Human SKOV-3 ovarian cancer cells: 3D spheroid versus 2D monolayer culture

SKOV-3 ovarian cancer cells were grown either as three-dimensional spheroids, a culture format used to enrich stem-like cells and to mimic the multicellular clusters that float in ovarian cancer ascites, or as a conventional attached monolayer. Whole-cell proteins were compared between the two formats by label-free spectral counting.

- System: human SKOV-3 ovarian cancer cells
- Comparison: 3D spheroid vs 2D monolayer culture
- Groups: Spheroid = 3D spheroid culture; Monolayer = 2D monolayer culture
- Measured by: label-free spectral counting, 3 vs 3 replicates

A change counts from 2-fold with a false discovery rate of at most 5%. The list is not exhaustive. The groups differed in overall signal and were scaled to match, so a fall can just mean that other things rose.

Of 2033 proteins compared, 1 was higher and none lower in “Spheroid” than in “Monolayer”.

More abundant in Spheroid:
- FN1, Fibronectin [P02751]; 13x, 3/3 agree, q=0.01

Fibronectin, an extracellular matrix glycoprotein that ovarian cancer cells use to aggregate and to attach to the peritoneum, is about 13-fold higher in spheroids. Spectral counting has limited sensitivity, so only large differences in abundant proteins are likely to be picked up.